== Gallus gallus SPIA4 (SERPIN domain-containing protein) [E1BS56] ==

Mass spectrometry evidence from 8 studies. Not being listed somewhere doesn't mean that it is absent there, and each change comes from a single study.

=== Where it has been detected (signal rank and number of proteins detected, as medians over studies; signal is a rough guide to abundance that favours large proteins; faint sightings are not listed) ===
- blood plasma [rank 22 of 410 (2 studies, 22 to 23)]
- skeletal muscle [rank 280 of 1000 (1 study)]
- liver [rank 770 of 5300 (1 study)]
- brain [rank 1400 of 6300 (1 study)]
- bursa of Fabricius (Gallus gallus with Reticuloendotheliosis virus) [rank 1800 of 5600 (1 study)]

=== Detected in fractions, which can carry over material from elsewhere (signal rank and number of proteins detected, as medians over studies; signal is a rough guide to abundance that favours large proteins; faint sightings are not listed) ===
- egg yolk, extracellular vesicles [rank 120 of 490 (1 study)]

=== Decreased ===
- blood plasma of broiler chickens | severe necrotic enteritis vs control | 3.2x (n=9)

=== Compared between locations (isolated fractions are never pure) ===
- Gallus gallus embryo cells | migrasomes (collagen) vs cell body | 3.8x higher (n=3)